Negative-mode plasma metabolites of fasted female Cre-negative mice from a liver growth hormone receptor knockout colony

Plasma was collected after a 4-hour fast from young adult female Cre-negative mice, which served as controls for a liver-specific growth hormone receptor knockout line. It was analysed by reversed-phase LC-MS in negative ion mode, which favours fatty acids, organic acids and bile acids.

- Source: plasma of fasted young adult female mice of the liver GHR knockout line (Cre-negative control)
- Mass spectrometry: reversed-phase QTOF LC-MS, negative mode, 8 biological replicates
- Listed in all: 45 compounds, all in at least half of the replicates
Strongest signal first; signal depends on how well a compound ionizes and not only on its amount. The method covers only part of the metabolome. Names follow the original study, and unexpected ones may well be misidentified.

| name | seen in |
| --- | --- |
| Docosahexaenoic acid | 8/8 |
| Palmitic acid | 8/8 |
| Linoleic acid | 8/8 |
| Palmitoleic acid | 8/8 |
| Stearic acid | 8/8 |
| Phenylalanine | 8/8 |
| Uric acid | 8/8 |
| Cholic acid | 8/8 |
| Glycocholic acid | 8/8 |
| Succinic acid | 8/8 |
| Pantothenic acid | 8/8 |
| Uridine | 8/8 |
| Thymidine | 8/8 |
| alpha-Linolenic acid | 8/8 |
| Hyodeoxycholic acid | 8/8 |
| LPE 18:0 | 8/8 |
| Leucine | 8/8 |
| 3-Hydroxy-3-methylglutaric acid | 8/8 |
| Ursodiol | 8/8 |
| N-Acetylphenylalanine | 8/8 |
| Glutathione disulfide | 8/8 |
| Heptadecanoic acid | 8/8 |
| Oxalic acid | 7/8 |
| 4-Pyridoxic acid | 8/8 |
| Tricarballylic acid | 6/8 |
| Deoxyuridine | 7/8 |
| Benzoic acid | 8/8 |
| Taurine | 8/8 |
| Histidine | 8/8 |
| Adipic acid | 8/8 |
| Glutamine | 8/8 |
| dUMP | 7/8 |
| Sebacic acid | 8/8 |
| Lysine | 8/8 |
| Behenic acid | 8/8 |
| Glutaric acid | 6/8 |
| Methyl beta-D-galactoside | 7/8 |
| cis-Aconitic acid | 4/8 |
| Aspartic acid | 7/8 |
| Hexacosanoic acid | 8/8 |
| Mandelic acid | 5/8 |
| Kynurenic acid | 7/8 |
| Xanthurenic acid | 7/8 |
| S-Adenosylhomocysteine | 8/8 |
| Tricosanoic acid | 8/8 |

Free fatty acids such as docosahexaenoic, palmitic, linoleic and palmitoleic acids dominate, reflecting how readily they ionise in negative mode. Cholic acid and glycocholic acid are among the more intense bile acids.